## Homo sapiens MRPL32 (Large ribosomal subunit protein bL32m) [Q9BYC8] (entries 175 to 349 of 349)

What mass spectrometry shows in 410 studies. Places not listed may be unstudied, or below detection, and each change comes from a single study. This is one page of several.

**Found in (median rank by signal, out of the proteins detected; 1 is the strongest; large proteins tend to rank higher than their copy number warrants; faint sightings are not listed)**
  22Rv1 cells  no. 4000 of 6700 (3 studies, 3100 to 4900)
  OVCAR-3 cells  no. 4600 of 8700 (2 studies, 2900 to 6200)
  EA.hy926 cells  no. 4400 of 7900 (2 studies, 3900 to 4800)
  NCI-H2030 cells  no. 3900 of 6200 (1 study)
  SW480 cells  no. 4500 of 8500 (2 studies, 3100 to 6000)
  HFFF2 cells (Homo sapiens with Human betaherpesvirus 5)  no. 4100 of 6800 (1 study)
  GP2d cells  no. 4000 of 6700 (1 study)
  SK-MEL-2 cells  no. 4000 of 6600 (1 study)
  monocyte-derived macrophages  no. 3800 of 5800 (3 studies, 3700 to 4700)
  HFFF2 cells  no. 4100 of 6700 (1 study)
  MCF7 cells  no. 4000 of 6400 (11 studies, middle half 2700 to 4000)
  RKO cells  no. 4200 of 7300 (3 studies, 2600 to 4500)
  SaOS-2 cells  no. 3600 of 5400 (2 studies, 2500 to 4800)
  craniopharyngioma  no. 3600 of 5300 (1 study)
  luminal progenitor cells  no. 3800 of 5800 (1 study)
  OPM-2 cells  no. 4500 of 8100 (1 study)
  H1299 cells  no. 4300 of 7500 (2 studies, 3900 to 4800)
  differentiated neural progenitor cells  no. 3800 of 5900 (1 study)
  induced neurons  no. 4400 of 7600 (3 studies, 3900 to 5500)
  LPS141 cells  no. 4600 of 8200 (1 study)
  SEM cells  no. 4600 of 8100 (1 study)
  SW1463 cells  no. 4700 of 8600 (1 study)
  umbilical vein endothelial cells  no. 4100 of 6500 (1 study)
  astrocytes (Homo sapiens with Severe acute respiratory syndrome coronavirus 2)  no. 3800 of 5600 (1 study)
  CD4+ T cells  no. 4500 of 7700 (2 studies, 3900 to 5200)
  kidney tubular epithelial cells  no. 5000 of 9200 (1 study)
  kidney endothelial cells  no. 4800 of 8500 (1 study)
  urothelial cells  no. 4500 of 7500 (1 study)
  astrocytes  no. 3900 of 5600 (1 study)
  MD55A3 cells  no. 4600 of 7700 (1 study)
  ovarian tumor  no. 4700 of 8100 (2 studies, 4300 to 5100)
  cortical organoids  no. 4100 of 6100 (1 study)
  HEK293 Flp-In cells  no. 4800 of 8400 (1 study)
  PLB-985 cells  no. 4100 of 5900 (1 study)
  breast  no. 4000 of 5900 (1 study)
  Huh7 cells (Homo sapiens with MERS coronavirus)  no. 4400 of 6900 (1 study)
  jejunal enteroids  no. 4300 of 6700 (1 study)
  urothelial cells (Homo sapiens with BK polyomavirus)  no. 4600 of 7500 (1 study)
  HT-29 cells  no. 4600 of 7500 (3 studies, 470 to 6700)
  HMy2.C1R cells  no. 4700 of 7700 (1 study)
  foreskin fibroblasts  no. 5000 of 9000 (1 study)
  iPSC-derived cardiomyocytes  no. 4200 of 6100 (4 studies, 2200 to 4800)
  TEX cells  no. 4400 of 6800 (1 study)
  MCF7 and T47D cells  no. 4600 of 7400 (1 study)
  glioblastoma cells  no. 4600 of 7200 (3 studies, 2500 to 6700)
  U-87 MG cells  no. 4800 of 7900 (2 studies, 3800 to 5800)
  NALM-6 cells  no. 4900 of 8100 (1 study)
  1321N1 cells  no. 5600 of 11000 (1 study)
  hESC-derived organoids  no. 4600 of 7200 (1 study)
  MCF10A cells  no. 4500 of 6800 (4 studies, 2000 to 4900)
  DAOY cells  no. 4600 of 7000 (1 study)
  embryoid bodies  no. 5300 of 9500 (1 study)
  1BR3-hTERT cells  no. 4700 of 7400 (1 study)
  retinal pigment epithelium  no. 4600 of 7100 (1 study)
  renal proximal tubular epithelial cells (Homo sapiens with BK polyomavirus)  no. 4800 of 7500 (1 study)
  brain endothelial cells  no. 5100 of 8500 (1 study)
  HAP1 cells  no. 4700 of 7100 (3 studies, 2000 to 5800)
  lung  no. 5500 of 9800 (2 studies, 4400 to 6500)
  cardiac endothelial cells  no. 5100 of 8400 (1 study)
  OVCAR-8 cells  no. 4500 of 6600 (1 study)
  blood outgrowth endothelial cells  no. 5100 of 8300 (1 study)
  cultured breast cell line  no. 4700 of 6900 (1 study)
  A2780 cells  no. 4800 of 7300 (1 study)
  H441 cells  no. 4900 of 7600 (1 study)
  liver endothelial cells  no. 5200 of 8400 (1 study)
  lung endothelial cells  no. 5200 of 8500 (1 study)
  renal proximal tubular epithelial cells  no. 4900 of 7500 (1 study)
  aortic endothelial cells  no. 5300 of 8600 (1 study)
  PC-3 cells  no. 5000 of 7600 (3 studies, 4700 to 5700)
  lentoid bodies  no. 5300 of 8700 (1 study)
  RC-K8 cells  no. 5100 of 7800 (1 study)
  NCI-H929 cells  no. 5500 of 8500 (1 study)
  valve interstitial cells  no. 5200 of 7600 (1 study)
  MEL202 R625G-DEG cells  no. 5300 of 7900 (1 study)
  hippocampal graft (Homo sapiens with Mus musculus)  no. 5300 of 7600 (1 study)
  iPSC-derived neural cells  no. 5500 of 8300 (1 study)
  endothelial colony forming cells  no. 5700 of 8300 (1 study)
  ARPE-19 cells  no. 5700 of 8300 (1 study)
  JJN-3 cells  no. 5700 of 8400 (1 study)
  COR-L24 cells  no. 5900 of 8500 (1 study)
  SK-MEL-28 cells  no. 6600 of 11000 (1 study)
  trophectoderm-like cells  no. 6000 of 8600 (1 study)
  iPSC-derived macrophages  no. 6300 of 9100 (1 study)

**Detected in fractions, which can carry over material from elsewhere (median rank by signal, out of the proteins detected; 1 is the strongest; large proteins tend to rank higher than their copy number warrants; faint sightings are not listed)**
  HEK293T cells, mitoribosomes  no. 130 of 580 (1 study)
  mammary epithelial cells, ribosomes  no. 200 of 880 (1 study)
  HAP1 cells, mitochondria  no. 380 of 2700 (1 study)
  U2OS cells, mitochondria-enriched membranes  no. 520 of 3900 (1 study)
  K562 cells, mitochondria  no. 470 of 3100 (1 study)
  HEK293T cells, mitochondria  no. 510 of 2800 (3 studies, 410 to 660)
  HCT116 cells, mitochondria  no. 430 of 1900 (2 studies, 240 to 620)
  U2OS cells, mitochondrial membranes  no. 640 of 3600 (1 study)
  K562 cells, mitochondria soluble fraction  no. 580 of 2200 (1 study)
  fibroblasts, mitochondria-enriched membranes  no. 810 of 3100 (1 study)
  HEK293 cells, mitochondria  no. 980 of 4200 (3 studies, 730 to 1500)
  umbilical vein endothelial cells, mitochondria  no. 820 of 2900 (1 study)
  induced pluripotent stem cells, mitochondria-enriched membranes  no. 910 of 3300 (1 study)
  MDA-MB-231 cells, membranes  no. 1200 of 4300 (1 study)

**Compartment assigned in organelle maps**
  mitochondrion  U2OS cells, Flp-In 293 cells, MRC-5 cells, fibroblasts, liver, HEK293 cells, SGBS adipocytes, THP-1 cells, iNeurons, A549 cells

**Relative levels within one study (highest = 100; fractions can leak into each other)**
  SK-BR-3 cells 100, HCC1569 cells 70, HCC1187 cells 68, LCC2 cells 66, down to HCC1937 cells 50
  HCC1419 cells 100, CAL-51 cells 78, MDA-MB-157 cells 76, SUM149PT cells 73, down to HCC38 cells 51
  SU.86.86 cells 100, KYSE-270 cells 91, TT cells 76, COR-L24 cells 23
  CAL-33 cells 100, HEK293T cells 77, SK-N-AS cells 58, Jurkat cells 44
  HepG2 cells 100, HuH-1 cells 77, PLC/PRF/5 cells 66, SNU-182 cells 64, down to SNU-387 cells 15
  SW1990 cells 100, HPAC cells 87, AsPC-1 cells 49, MIA PaCa-2 cells 41, down to Panc 10.05 cells 18
  HepG2 cells 100, HuH-1 cells 78, PLC/PRF/5 cells 66, SNU-182 cells 64, down to SNU-387 cells 15

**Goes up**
  22Rv1 prostate cancer cells vs benign RWPE-1 cells, both in MEM — human 22Rv1 prostate cancer cells vs human RWPE-1 benign prostate epithelial cells — 1.6× (n=3)
  gemcitabine (20 nM, 24 h) vs untreated — human A375 melanoma cells — 1.9× (n=3)
  EBV infection (4 days) vs uninfected — primary B cells isolated from human peripheral blood and cultured — 1.4× (n=3)
  EBV infection (7 days) vs uninfected — primary B cells isolated from human peripheral blood and cultured — 1.4× (n=3)
  EBV infection (14 days) vs uninfected — primary B cells isolated from human peripheral blood and cultured — 1.4× (n=3)
  orthochromatic stage vs polychromatophilic stage — FACS-sorted erythroid cells from in vitro differentiation of human CD34+ hematopoietic stem and progenitor cells — 2× (n=4)
  BRG1 knockout after 8 months vs early time point — human HCT116 colorectal cancer cells — 1.4× (n=2)
  MFN2-FLAG re-expression vs MFN2 knockout — human HEK293 cells — 1.5× (n=5)
  cysteine-free vs cysteine-containing medium, LRRC58 siRNA — human HEK293T cells — 1.6× (n=3)
  narciclasine (24 h) vs DMSO — human HMC3 microglial cells — 1.7× (n=3)
  Torin2 (24 h) vs DMSO — human HMC3 microglial cells — 1.6× (n=3)
  Inflachromene (5 days) vs untreated — proliferative early-passage human IMR90 lung fibroblasts — 1.6× (n=3)
  iPSC 201B7 vs parental dermal fibroblasts — human induced pluripotent stem cells 201B7 vs human dermal fibroblasts HDF1388 in culture — 1.5× (n=3)
  day 17 of differentiation vs day 0 iPSCs — human Ff-I01 iPSCs differentiated into hepatocyte-like cells in 2D culture — 1.8× (n=2)
  hepatocellular carcinoma tumor vs adjacent non-tumor tissue — liver tissue from patients with hepatocellular carcinoma — 1.8× (n=124)
  LNCaP prostate cancer cells vs benign RWPE-1 cells, both in MEM — human LNCaP prostate cancer cells vs human RWPE-1 benign prostate epithelial cells — 1.6× (n=3)
  E14 (1 µM, 18 h) vs DMSO — human MM.1S multiple myeloma cells — 1.6× (n=4)
  day 59 duct-like organoids vs day 13 pancreatic progenitors — pancreatic cells differentiated in vitro from human embryonic stem cell line HUES8 — 1.4× (n=3)
  MVA infection (12 h) vs mock-infected (12 h) — PMA-differentiated human THP-1 macrophages — 1.3× (n=2)
  MVA infection with cytosine arabinoside (12 h) vs mock-infected (12 h) — PMA-differentiated human THP-1 macrophages — 1.3× (n=2)

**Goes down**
  TGS1 knockdown vs control shRNA — human acute myeloid leukaemia cells — 1.5× (n=3)
  LPS (24 h) vs untreated — differentiated polarized monolayers of human ARPE-19 cells — 2.2× (n=3)
  IMT1 (24 h) vs untreated — cultured human cancer cells — 2.2× (n=5)
  IMT1 (48 h) vs untreated — cultured human cancer cells — 2.2× (n=5)
  IMT1 (96 h) vs untreated — cultured human cancer cells — 3.1× (n=5)
  day 43 vs day 0 of differentiation — human cerebral organoids derived from stem cells — 1.6× (n=4)
  day 70 vs day 0 of differentiation — human cerebral organoids derived from stem cells — 1.8× (n=4)
  day 120 vs day 0 of differentiation — human cerebral organoids derived from stem cells — 2× (n=4)
  GC7 vs untreated — human DU145 prostate cancer cells — 2.5× (n=3)
  embryoid bodies vs iPSCs — embryoid bodies differentiated from human hi12 iPSCs vs human hi12 induced pluripotent stem cells — 1.5× (n=3)
  invasive carcinoma vs FOXJ1-negative epithelium — laser-microdissected epithelial cells from human fallopian tube lesions and high-grade serous carcinoma — 1.5× (n=6)
  40 µM berberine vs DMSO control — human HCT116 colon cancer cells — quantified only in control (n=3, technical repeats)
  GTPBP8 knockout vs wild type — mitochondria isolated from human HEK293 cells — 2.5× (n=3)
  MFN2 knockout vs wild type — human HEK293 cells — 1.7× (n=5)
  COX6B1 knockout vs wild type — human HEK293 cells — 1.6× (n=3)
  ATP5F1B knockout vs wild type — human HEK293 cells — 2.2× (n=3)
  chronic heat stress 39 °C for 4 days vs 37 °C, Hsp90α knockout — human HEK293T cells — 1.7× (n=3)
  chronic heat stress 39 °C for 4 days vs 37 °C, Hsp90β knockout — human HEK293T cells — 1.5× (n=3)
  MG132 vs DMSO in complete medium — human HEK293T cells — 1.8× (n=4)
  MG132 vs DMSO in cysteine-free medium — human HEK293T cells — 1.7× (n=4)
  elesclomol with CuCl2 vs vehicle (DMSO) — human HT-1080 fibrosarcoma cells — 1.3× (n=3)
  induced hepatocytes vs iPSCs, both control — induced hepatocytes differentiated from human iPSCs in culture vs human induced pluripotent stem cells — 1.5× (n=5)
  Ngn2-induced neurons (18 days) vs hiPSCs — human hiPSC-derived Ngn2-induced neurons vs human hiPSCs — 3.2× (n=2)
  day 14 of neuronal induction vs undifferentiated iPSCs — human iPSC-derived cells carrying doxycycline-inducible NGN2, cultured feeder-free — 1.6× (n=3)
  day 21 of neuronal differentiation vs undifferentiated iPSCs — human KOLF2.1J iPSCs differentiated into neurons in culture — 1.7× (n=5)
  day 28 of neuronal differentiation vs undifferentiated iPSCs — human KOLF2.1J iPSCs differentiated into neurons in culture — 1.9× (n=5)
  GC7 vs untreated — human LNCaP prostate cancer cells — 2.5× (n=3)
  long-term estrogen deprivation vs parental regular medium — human MCF7 breast cancer cells — 1.7× (n=3)
  100 nM crenolanib vs DMSO control — human MOLM-14 acute myeloid leukemia cells — 2× (n=3)
  day 8 vs day 0 of neuronal induction, 2D culture — human ReNcell neural stem cells differentiated into neurons — 1.3× (n=2)
  day 18 vs day 0 of neuronal induction, 2D culture — human ReNcell neural stem cells differentiated into neurons — 1.3× (n=2)
  day 8 vs day 0 of neuronal induction, 3D culture — human ReNcell neural stem cells differentiated into neurons — 1.5× (n=2)
  day 18 vs day 0 of neuronal induction, 3D culture — human ReNcell neural stem cells differentiated into neurons — 2× (n=2)
  palbociclib alone (enlarged) vs palbociclib plus Torin1 for 6 days — human RPE1 cells arrested in G1 with palbociclib — 1.4× (n=3)
  10 µM TBBPA vs DMSO (8 days) — in vitro differentiated human SGBS adipocytes — 3.2× (n=4)
  DOT1L inhibitor plus EZH2 inhibitor vs DMSO — human SU-DHL-6 diffuse large B cell lymphoma cells — 1.7× (n=4)

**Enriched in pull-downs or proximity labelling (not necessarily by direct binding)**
  anti-p62 immunoprecipitation vs IgG control, tetrasomy 5 cells with bafilomycin A1 — immunoprecipitates from human HCT116 colon carcinoma cells — quantified only in 5/4 p62 BafA1 (n=4)
  MTS-APEX2 labelling pull-down vs negative control — streptavidin pull-downs of biotin-labelled proteins from human HEK293 cells expressing mitochondrial matrix-targeted APEX2 — quantified only in MTS-APEX2 (n=3)
  AMP-Rlig1 pull-down vs bead control, unstressed cells — pull-downs with recombinant AMP-Rlig1 from lysates of human HEK293 Rlig1-knockout cells vs pull-downs with beads alone from lysates of human HEK293 Rlig1-knockout cells — 24× (n=3)
  K57A-Rlig1 pull-down vs bead control, unstressed cells — pull-downs with recombinant K57A-Rlig1 from lysates of human HEK293 Rlig1-knockout cells vs pull-downs with beads alone from lysates of human HEK293 Rlig1-knockout cells — 10× (n=3)
  AMP-Rlig1 pull-down vs bead control, menadione-treated cells — pull-downs with recombinant AMP-Rlig1 from lysates of human HEK293 Rlig1-knockout cells vs pull-downs with beads alone from lysates of human HEK293 Rlig1-knockout cells — 3.9× (n=3)
  K57A-Rlig1 pull-down vs bead control, menadione-treated cells — pull-downs with recombinant K57A-Rlig1 from lysates of human HEK293 Rlig1-knockout cells vs pull-downs with beads alone from lysates of human HEK293 Rlig1-knockout cells — 3× (n=3)
  NDUFAB1-FLAG pull-down vs wild-type control pull-down — anti-FLAG pull-downs from human HEK293T cells — 3.3× (n=3)
  H1.2 pull-down vs empty beads — Strep-Tactin pull-downs from human HEK293T cell lysate — 36× (n=3)
  H1.2 pull-down vs beads only — Strep-tag pull-downs from human HEK293T cell lysate with recombinant H1.2 bait vs Strep-tag pull-downs from human HEK293T cell lysate with no bait protein — 88× (n=3)
  Flag-YTHDC1 pull-down vs empty vector pull-down — anti-FLAG pull-downs from human HEK293T cells — 6.5× (n=3)
  HA-tagged IGF2BP2 pull-down vs empty-vector control pull-down, mock-infected — anti-HA pull-downs from human Huh7.5 hepatoma cells — quantified only in IGF2BP2 mock (n=5)
  nuclear HSL immunoprecipitation vs IgG control — nuclear anti-HSL immunoprecipitates from human preadipocytes vs nuclear anti-IgG immunoprecipitates from human preadipocytes — quantified only in HSL IP (n=3)

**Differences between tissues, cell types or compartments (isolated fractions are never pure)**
  membrane/organelle fraction vs cytosol, resting cells — Homo sapiens CD4+ T cells — 8.1× higher (n=3)
  HepG2 cells vs PH5CH hepatocytes — Homo sapiens — 3.6× higher (n=3)